**sdhaf2, Succinate dehydrogenase assembly factor 2, mitochondrial, Danio rerio**

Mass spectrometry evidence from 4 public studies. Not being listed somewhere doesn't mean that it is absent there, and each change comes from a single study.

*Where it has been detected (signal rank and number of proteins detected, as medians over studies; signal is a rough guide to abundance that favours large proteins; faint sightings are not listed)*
- brain; rank 340 of 800 (1 study)
- retina; rank 590 of 1300 (1 study)
- atrium; rank 2100 of 5300 (1 study)
- liver; rank 3600 of 5200 (1 study)